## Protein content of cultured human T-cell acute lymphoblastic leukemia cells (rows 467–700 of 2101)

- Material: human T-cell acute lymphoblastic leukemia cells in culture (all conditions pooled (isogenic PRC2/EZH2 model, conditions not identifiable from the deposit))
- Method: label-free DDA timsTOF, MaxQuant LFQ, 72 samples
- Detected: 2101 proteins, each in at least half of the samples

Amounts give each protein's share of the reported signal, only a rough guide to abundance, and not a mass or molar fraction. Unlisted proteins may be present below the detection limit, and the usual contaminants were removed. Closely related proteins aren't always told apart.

| rank | gene | description | amount (%) | seen in |
| --- | --- | --- | --- | --- |
| 467 | SMARCA5 | SWI/SNF-related matrix-associated actin-dependent regulator of chromatin subfamily A member 5 | 0.045 | 68/72 |
| 468 | G3BP1 | Ras GTPase-activating protein-binding protein 1 | 0.045 | 72/72 |
| 469 | CAPZA1 | F-actin-capping protein subunit alpha-1 | 0.045 | 72/72 |
| 470 | ADAR | Double-stranded RNA-specific adenosine deaminase | 0.044 | 72/72 |
| 471 | TFAM | Transcription factor A, mitochondrial | 0.044 | 72/72 |
| 472 | LSM4 | U6 snRNA-associated Sm-like protein LSm4 | 0.044 | 72/72 |
| 473 | SRRM2 | Serine/arginine repetitive matrix protein 2 | 0.044 | 72/72 |
| 474 | UFL1 | E3 UFM1-protein ligase 1 | 0.044 | 66/72 |
| 475 | SEPHS1 | Selenide, water dikinase 1 | 0.044 | 72/72 |
| 476 | CHD4 | Chromodomain-helicase-DNA-binding protein 4 | 0.044 | 72/72 |
| 477 | POLR2A | DNA-directed RNA polymerase II subunit RPB1 | 0.044 | 71/72 |
| 478 | HMGB3 | High mobility group protein B3 | 0.044 | 49/72 |
| 479 | RTN3 | Reticulon-3 | 0.044 | 64/72 |
| 480 | DNTTIP2 | Deoxynucleotidyltransferase terminal-interacting protein 2 | 0.044 | 61/72 |
| 481 | RAB1B/RAB1C | Ras-related protein Rab-1B | 0.044 | 72/72 |
| 482 | ANP32E | Acidic leucine-rich nuclear phosphoprotein 32 family member E | 0.044 | 72/72 |
| 483 | LRRC59 | Leucine-rich repeat-containing protein 59 | 0.044 | 72/72 |
| 484 | GPI | Glucose-6-phosphate isomerase | 0.044 | 72/72 |
| 485 | RCC1 | Regulator of chromosome condensation | 0.043 | 72/72 |
| 486 | MDC1 | Mediator of DNA damage checkpoint protein 1 | 0.043 | 71/72 |
| 487 | RCSD1 | CapZ-interacting protein | 0.043 | 67/72 |
| 488 | FDFT1 | Squalene synthase | 0.043 | 61/72 |
| 489 | RAB18 | Ras-related protein Rab-18 | 0.043 | 67/72 |
| 490 | ST13/ST13P5 | Hsc70-interacting protein | 0.043 | 72/72 |
| 491 | SNRNP40 | U5 small nuclear ribonucleoprotein 40 kDa protein | 0.043 | 72/72 |
| 492 | PSMB5 | Proteasome subunit beta type-5 | 0.043 | 63/72 |
| 493 | TIMM44 | Mitochondrial import inner membrane translocase subunit TIM44 | 0.043 | 70/72 |
| 494 | CDK6 | Cyclin-dependent kinase 6 | 0.043 | 71/72 |
| 495 | MYL6 | Myosin light polypeptide 6 | 0.043 | 72/72 |
| 496 | SRP14 | Signal recognition particle 14 kDa protein | 0.042 | 69/72 |
| 497 | RPL21 | Large ribosomal subunit protein eL21 | 0.042 | 70/72 |
| 498 | ME2 | NAD-dependent malic enzyme, mitochondrial | 0.042 | 72/72 |
| 499 | PML | Protein PML | 0.042 | 71/72 |
| 500 | PSMD6 | 26S proteasome non-ATPase regulatory subunit 6 | 0.042 | 71/72 |
| 501 | HSPA4 | Heat shock 70 kDa protein 4 | 0.042 | 72/72 |
| 502 | MYL12A/MYL12B | Myosin regulatory light chain 12A | 0.042 | 72/72 |
| 503 | UBA1 | Ubiquitin-like modifier-activating enzyme 1 | 0.042 | 72/72 |
| 504 | PPIB | Peptidyl-prolyl cis-trans isomerase B | 0.042 | 70/72 |
| 505 | MYDGF | Myeloid-derived growth factor | 0.042 | 71/72 |
| 506 | RPS15A | Small ribosomal subunit protein uS8 | 0.042 | 72/72 |
| 507 | HSPA6/HSPA7 | Heat shock 70 kDa protein 6 | 0.041 | 72/72 |
| 508 | MCM3 | DNA replication licensing factor MCM3 | 0.041 | 72/72 |
| 509 | DARS1 | Aspartate--tRNA ligase, cytoplasmic | 0.041 | 72/72 |
| 510 | GNAI2 | Guanine nucleotide-binding protein G(i) subunit alpha-2 | 0.041 | 69/72 |
| 511 | KTN1 | Kinectin | 0.041 | 72/72 |
| 512 | PHGDH | D-3-phosphoglycerate dehydrogenase | 0.041 | 72/72 |
| 513 | RPS19 | Small ribosomal subunit protein eS19 | 0.041 | 71/72 |
| 514 | RPA3 | Replication protein A 14 kDa subunit | 0.041 | 72/72 |
| 515 | SUPT6H | Transcription elongation factor SPT6 | 0.041 | 60/72 |
| 516 | RPS6 | Small ribosomal subunit protein eS6 | 0.041 | 71/72 |
| 517 | DDX21 | Nucleolar RNA helicase 2 | 0.04 | 72/72 |
| 518 | NDUFS2 | NADH dehydrogenase [ubiquinone] iron-sulfur protein 2, mitochondrial | 0.04 | 60/72 |
| 519 | PSMD2 | 26S proteasome non-ATPase regulatory subunit 2 | 0.04 | 68/72 |
| 520 | CLIC1 | Chloride intracellular channel protein 1 | 0.04 | 72/72 |
| 521 | ECHS1 | Enoyl-CoA hydratase, mitochondrial | 0.04 | 72/72 |
| 522 | PBRM1 | Protein polybromo-1 | 0.04 | 57/72 |
| 523 | TPM4 | Tropomyosin alpha-4 chain | 0.04 | 72/72 |
| 524 | PSMB7 | Proteasome subunit beta type-7 | 0.04 | 57/72 |
| 525 | DNAJB11 | DnaJ homolog subfamily B member 11 | 0.039 | 70/72 |
| 526 | PPP2R1A | Serine/threonine-protein phosphatase 2A 65 kDa regulatory subunit A alpha isoform | 0.039 | 72/72 |
| 527 | NPM3 | Nucleoplasmin-3 | 0.039 | 70/72 |
| 528 | ANXA1 | Annexin A1 | 0.039 | 72/72 |
| 529 | ARL8B/ARL8A | ADP-ribosylation factor-like protein 8B | 0.039 | 71/72 |
| 530 | NDUFB10 | NADH dehydrogenase [ubiquinone] 1 beta subcomplex subunit 10 | 0.039 | 55/72 |
| 531 | NEDD8 | Ubiquitin-like protein NEDD8 | 0.039 | 72/72 |
| 532 | ZNF638 | Zinc finger protein 638 | 0.039 | 60/72 |
| 533 | FAF2 | FAS-associated factor 2 | 0.038 | 53/72 |
| 534 | DDX6 | Probable ATP-dependent RNA helicase DDX6 | 0.038 | 72/72 |
| 535 | UQCRC2 | Cytochrome b-c1 complex subunit 2, mitochondrial | 0.038 | 57/72 |
| 536 | PRKCA | Protein kinase C alpha type | 0.038 | 72/72 |
| 537 | TRAP1 | Heat shock protein 75 kDa, mitochondrial | 0.038 | 72/72 |
| 538 | DCXR | L-xylulose reductase | 0.038 | 69/72 |
| 539 | FABP5 | Fatty acid-binding protein 5 | 0.038 | 72/72 |
| 540 | HSD17B10 | 3-hydroxyacyl-CoA dehydrogenase type-2 | 0.038 | 72/72 |
| 541 | LRRC47 | Leucine-rich repeat-containing protein 47 | 0.038 | 71/72 |
| 542 | PCMT1 | Protein-L-isoaspartate(D-aspartate) O-methyltransferase | 0.038 | 72/72 |
| 543 | MDH1 | Malate dehydrogenase, cytoplasmic | 0.038 | 72/72 |
| 544 | CLTA | Clathrin light chain A | 0.038 | 71/72 |
| 545 | USP7 | Ubiquitin carboxyl-terminal hydrolase 7 | 0.038 | 71/72 |
| 546 | RPL23A | Large ribosomal subunit protein uL23 | 0.038 | 72/72 |
| 547 | YARS1 | Tyrosine--tRNA ligase, cytoplasmic | 0.038 | 72/72 |
| 548 | GARS1 | Glycine--tRNA ligase | 0.037 | 72/72 |
| 549 | LUC7L2/FMC1 | Putative RNA-binding protein Luc7-like 2 | 0.037 | 72/72 |
| 550 | CHCHD2/CHCHD2P9 | Coiled-coil-helix-coiled-coil-helix domain-containing protein 2 | 0.037 | 64/72 |
| 551 | TBCE | Tubulin-specific chaperone E | 0.037 | 67/72 |
| 552 | SEC23A | Protein transport protein Sec23A | 0.037 | 70/72 |
| 553 | SNRNP70 | U1 small nuclear ribonucleoprotein 70 kDa | 0.037 | 71/72 |
| 554 | UTP15 | U3 small nucleolar RNA-associated protein 15 homolog | 0.037 | 53/72 |
| 555 | HP1BP3 | Heterochromatin protein 1-binding protein 3 | 0.037 | 71/72 |
| 556 | MYO1G | Unconventional myosin-Ig | 0.037 | 72/72 |
| 557 | LMAN1 | Protein ERGIC-53 | 0.037 | 61/72 |
| 558 | PSME3 | Proteasome activator complex subunit 3 | 0.037 | 70/72 |
| 559 | ATP6V1G1/ATP6V1G2 | V-type proton ATPase subunit G 1 | 0.037 | 71/72 |
| 560 | C1QBP | Complement component 1 Q subcomponent-binding protein, mitochondrial | 0.036 | 69/72 |
| 561 | DDB1 | DNA damage-binding protein 1 | 0.036 | 72/72 |
| 562 | ERP44 | Endoplasmic reticulum resident protein 44 | 0.036 | 72/72 |
| 563 | NDUFS1 | NADH-ubiquinone oxidoreductase 75 kDa subunit, mitochondrial | 0.036 | 56/72 |
| 564 | ARHGEF6 | Rho guanine nucleotide exchange factor 6 | 0.036 | 70/72 |
| 565 | NUP50 | Nuclear pore complex protein Nup50 | 0.036 | 72/72 |
| 566 | RTCB | RNA-splicing ligase RtcB homolog | 0.036 | 72/72 |
| 567 | CAT | Catalase | 0.036 | 70/72 |
| 568 | IMMT | MICOS complex subunit MIC60 | 0.036 | 58/72 |
| 569 | HNRNPUL1 | Heterogeneous nuclear ribonucleoprotein U-like protein 1 | 0.036 | 72/72 |
| 570 | SLC25A6 | ADP/ATP translocase 3 | 0.036 | 60/72 |
| 571 | ANXA7 | Annexin A7 | 0.035 | 72/72 |
| 572 | BCAP31 | B-cell receptor-associated protein 31 | 0.035 | 70/72 |
| 573 | DFFA | DNA fragmentation factor subunit alpha | 0.035 | 71/72 |
| 574 | RBM25 | RNA-binding protein 25 | 0.035 | 72/72 |
| 575 | SMAP | Small acidic protein | 0.035 | 70/72 |
| 576 | FDPS | Farnesyl pyrophosphate synthase | 0.035 | 70/72 |
| 577 | EP400 | E1A-binding protein p400 | 0.035 | 69/72 |
| 578 | DDX1 | ATP-dependent RNA helicase DDX1 | 0.035 | 72/72 |
| 579 | AP2B1/AP1B1 | AP-2 complex subunit beta | 0.035 | 69/72 |
| 580 | PPP1CC | Serine/threonine-protein phosphatase PP1-gamma catalytic subunit | 0.035 | 66/72 |
| 581 | CBFB | Core-binding factor subunit beta | 0.035 | 72/72 |
| 582 | BTF3 | Transcription factor BTF3 | 0.035 | 72/72 |
| 583 | DBI | Acyl-CoA-binding protein | 0.035 | 70/72 |
| 584 | ATP2A2 | Sarcoplasmic/endoplasmic reticulum calcium ATPase 2 | 0.035 | 64/72 |
| 585 | SLTM | SAFB-like transcription modulator | 0.034 | 71/72 |
| 586 | CDC5L | Cell division cycle 5-like protein | 0.034 | 72/72 |
| 587 | SEPTIN6 | Septin-6 | 0.034 | 72/72 |
| 588 | SCP2 | Sterol carrier protein 2 | 0.034 | 71/72 |
| 589 | RANBP2 | E3 SUMO-protein ligase RanBP2 | 0.034 | 70/72 |
| 590 | SMC1A | Structural maintenance of chromosomes protein 1A | 0.034 | 72/72 |
| 591 | SPCS2 | Signal peptidase complex subunit 2 | 0.034 | 54/72 |
| 592 | HSD17B4 | Peroxisomal multifunctional enzyme type 2 | 0.034 | 70/72 |
| 593 | RCOR1 | REST corepressor 1 | 0.034 | 72/72 |
| 594 | CTPS1 | CTP synthase 1 | 0.034 | 66/72 |
| 595 | SMARCC1 | SWI/SNF complex subunit SMARCC1 | 0.034 | 71/72 |
| 596 | SSB | Lupus La protein | 0.034 | 72/72 |
| 597 | SCO1 | Protein SCO1 homolog, mitochondrial | 0.034 | 69/72 |
| 598 | ACTR3 | Actin-related protein 3 | 0.034 | 72/72 |
| 599 | SNX6 | Sorting nexin-6 | 0.034 | 71/72 |
| 600 | PSMA6 | Proteasome subunit alpha type-6 | 0.034 | 72/72 |
| 601 | CKAP4 | Cytoskeleton-associated protein 4 | 0.034 | 55/72 |
| 602 | PRP4K | Serine/threonine-protein kinase PRP4 homolog | 0.034 | 72/72 |
| 603 | TIMM50 | Mitochondrial import inner membrane translocase subunit TIM50 | 0.034 | 70/72 |
| 604 | PFAS | Phosphoribosylformylglycinamidine synthase | 0.033 | 72/72 |
| 605 | IPO5 | Importin-5 | 0.033 | 70/72 |
| 606 | ACAT1 | Acetyl-CoA acetyltransferase, mitochondrial | 0.033 | 72/72 |
| 607 | GART | Trifunctional purine biosynthetic protein adenosine-3 | 0.033 | 72/72 |
| 608 | PRPS1 | Ribose-phosphate pyrophosphokinase 1 | 0.033 | 69/72 |
| 609 | MAGT1 | Dolichyl-diphosphooligosaccharide--protein glycosyltransferase subunit MAGT1 | 0.033 | 55/72 |
| 610 | EIF4G1 | Eukaryotic translation initiation factor 4 gamma 1 | 0.033 | 70/72 |
| 611 | RAB7A | Ras-related protein Rab-7a | 0.033 | 72/72 |
| 612 | RALA | Ras-related protein Ral-A | 0.032 | 71/72 |
| 613 | ATP5PB | ATP synthase peripheral stalk subunit b, mitochondrial | 0.032 | 60/72 |
| 614 | BANF1 | Barrier-to-autointegration factor | 0.032 | 71/72 |
| 615 | SEPTIN2 | Septin-2 | 0.032 | 72/72 |
| 616 | VPS35 | Vacuolar protein sorting-associated protein 35 | 0.032 | 72/72 |
| 617 | EIF3C/EIF3CL | Eukaryotic translation initiation factor 3 subunit C | 0.032 | 70/72 |
| 618 | MAP4 | Microtubule-associated protein 4 | 0.032 | 71/72 |
| 619 | ACOT7 | Cytosolic acyl coenzyme A thioester hydrolase | 0.032 | 71/72 |
| 620 | FARSB | Phenylalanine--tRNA ligase beta subunit | 0.032 | 71/72 |
| 621 | NDUFA5 | NADH dehydrogenase [ubiquinone] 1 alpha subcomplex subunit 5 | 0.032 | 70/72 |
| 622 | GLRX | Glutaredoxin-1 | 0.032 | 72/72 |
| 623 | EBNA1BP2 | Probable rRNA-processing protein EBP2 | 0.031 | 71/72 |
| 624 | AKAP9 | A-kinase anchor protein 9 | 0.031 | 68/72 |
| 625 | UFC1 | Ubiquitin-fold modifier-conjugating enzyme 1 | 0.031 | 70/72 |
| 626 | HDGF | Hepatoma-derived growth factor | 0.031 | 72/72 |
| 627 | RFC3 | Replication factor C subunit 3 | 0.031 | 70/72 |
| 628 | SUMO2 | Small ubiquitin-related modifier 2 | 0.031 | 72/72 |
| 629 | CPSF6 | Cleavage and polyadenylation specificity factor subunit 6 | 0.031 | 72/72 |
| 630 | TMX1 | Thioredoxin-related transmembrane protein 1 | 0.031 | 55/72 |
| 631 | RPL17 | Large ribosomal subunit protein uL22 | 0.031 | 72/72 |
| 632 | DDX23 | Probable ATP-dependent RNA helicase DDX23 | 0.031 | 72/72 |
| 633 | DNAJC9 | DnaJ homolog subfamily C member 9 | 0.031 | 72/72 |
| 634 | EIF6 | Eukaryotic translation initiation factor 6 | 0.031 | 71/72 |
| 635 | TMED10 | Transmembrane emp24 domain-containing protein 10 | 0.031 | 64/72 |
| 636 | BZW1 | eIF5-mimic protein 2 | 0.031 | 69/72 |
| 637 | CBX5 | Chromobox protein homolog 5 | 0.031 | 57/72 |
| 638 | NDUFV1 | NADH dehydrogenase [ubiquinone] flavoprotein 1, mitochondrial | 0.031 | 56/72 |
| 639 | RPL35 | Large ribosomal subunit protein uL29 | 0.03 | 72/72 |
| 640 | KDM1A | Lysine-specific histone demethylase 1A | 0.03 | 72/72 |
| 641 | MCM2 | DNA replication licensing factor MCM2 | 0.03 | 69/72 |
| 642 | IVD | Isovaleryl-CoA dehydrogenase, mitochondrial | 0.03 | 69/72 |
| 643 | DYNC1H1 | Cytoplasmic dynein 1 heavy chain 1 | 0.03 | 72/72 |
| 644 | GMPS | GMP synthase [glutamine-hydrolyzing] | 0.03 | 72/72 |
| 645 | YWHAG | 14-3-3 protein gamma | 0.03 | 71/72 |
| 646 | XRN2 | 5'-3' exoribonuclease 2 | 0.03 | 72/72 |
| 647 | SRP9 | Signal recognition particle 9 kDa protein | 0.03 | 70/72 |
| 648 | TPR | Nucleoprotein TPR | 0.029 | 72/72 |
| 649 | CBX1 | Chromobox protein homolog 1 | 0.029 | 70/72 |
| 650 | RAB14 | Ras-related protein Rab-14 | 0.029 | 72/72 |
| 651 | HDGFL2 | Hepatoma-derived growth factor-related protein 2 | 0.029 | 72/72 |
| 652 | TAGLN2 | Transgelin-2 | 0.029 | 55/72 |
| 653 | EXOSC7 | Exosome complex component RRP42 | 0.029 | 65/72 |
| 654 | FKBP1A | Peptidyl-prolyl cis-trans isomerase FKBP1A | 0.029 | 69/72 |
| 655 | DEK | Protein DEK | 0.029 | 71/72 |
| 656 | RPL36 | Large ribosomal subunit protein eL36 | 0.029 | 69/72 |
| 657 | BZW2 | eIF5-mimic protein 1 | 0.029 | 72/72 |
| 658 | ETF1 | Eukaryotic peptide chain release factor subunit 1 | 0.029 | 72/72 |
| 659 | RUNX1 | Runt-related transcription factor 1 | 0.029 | 70/72 |
| 660 | NAA15 | N-alpha-acetyltransferase 15, NatA auxiliary subunit | 0.029 | 69/72 |
| 661 | SACM1L | Phosphatidylinositol-3-phosphatase SAC1 | 0.029 | 69/72 |
| 662 | H2AX | Histone H2AX | 0.029 | 46/72 |
| 663 | USO1 | General vesicular transport factor p115 | 0.029 | 62/72 |
| 664 | VAPA | Vesicle-associated membrane protein-associated protein A | 0.029 | 65/72 |
| 665 | RPL9 | Large ribosomal subunit protein uL6 | 0.028 | 72/72 |
| 666 | SNX17 | Sorting nexin-17 | 0.028 | 53/72 |
| 667 | EIF1AX/EIF1AY | Eukaryotic translation initiation factor 1A, X-chromosomal | 0.028 | 72/72 |
| 668 | YTHDC1 | YTH domain-containing protein 1 | 0.028 | 70/72 |
| 669 | APEH | Acylamino-acid-releasing enzyme | 0.028 | 60/72 |
| 670 | SEC61A1 | Protein transport protein Sec61 subunit alpha isoform 1 | 0.028 | 57/72 |
| 671 | FLNA | Filamin-A | 0.028 | 72/72 |
| 672 | EMG1 | Ribosomal RNA small subunit methyltransferase NEP1 | 0.028 | 68/72 |
| 673 | ARPC1B | Actin-related protein 2/3 complex subunit 1B | 0.028 | 70/72 |
| 674 | AK2 | Adenylate kinase 2, mitochondrial | 0.028 | 72/72 |
| 675 | LSM14A | Protein LSM14 homolog A | 0.028 | 72/72 |
| 676 | METAP1 | Methionine aminopeptidase 1 | 0.028 | 72/72 |
| 677 | PSMB3 | Proteasome subunit beta type-3 | 0.028 | 72/72 |
| 678 | USP24 | Ubiquitin carboxyl-terminal hydrolase 24 | 0.028 | 65/72 |
| 679 | TRA2A | Transformer-2 protein homolog alpha | 0.028 | 72/72 |
| 680 | ATP5PO | ATP synthase peripheral stalk subunit OSCP, mitochondrial | 0.028 | 70/72 |
| 681 | CHERP | Calcium homeostasis endoplasmic reticulum protein | 0.028 | 68/72 |
| 682 | DNM2 | Dynamin-2 | 0.028 | 69/72 |
| 683 | ANXA11 | Annexin A11 | 0.028 | 72/72 |
| 684 | RUVBL2 | RuvB-like 2 | 0.028 | 72/72 |
| 685 | PSMC6 | 26S proteasome regulatory subunit 10B | 0.028 | 72/72 |
| 686 | NNT | NAD(P) transhydrogenase, mitochondrial | 0.028 | 56/72 |
| 687 | MRTO4 | mRNA turnover protein 4 homolog | 0.028 | 69/72 |
| 688 | RBBP7 | Histone-binding protein RBBP7 | 0.028 | 69/72 |
| 689 | FKBP3 | Peptidyl-prolyl cis-trans isomerase FKBP3 | 0.028 | 72/72 |
| 690 | LIG3 | DNA ligase 3 | 0.028 | 66/72 |
| 691 | COX6C | Cytochrome c oxidase subunit 6C | 0.028 | 53/72 |
| 692 | CHTOP | Chromatin target of PRMT1 protein | 0.027 | 70/72 |
| 693 | ASH2L | Set1/Ash2 histone methyltransferase complex subunit ASH2 | 0.027 | 63/72 |
| 694 | POLD1 | DNA polymerase delta catalytic subunit | 0.027 | 70/72 |
| 695 | SRRM1 | Serine/arginine repetitive matrix protein 1 | 0.027 | 72/72 |
| 696 | NUP93 | Nuclear pore complex protein Nup93 | 0.027 | 65/72 |
| 697 | XAB2 | Pre-mRNA-splicing factor SYF1 | 0.027 | 71/72 |
| 698 | NOL6 | Nucleolar protein 6 | 0.027 | 60/72 |
| 699 | PCNA | Proliferating cell nuclear antigen | 0.027 | 72/72 |
| 700 | TFRC | Transferrin receptor protein 1 | 0.027 | 70/72 |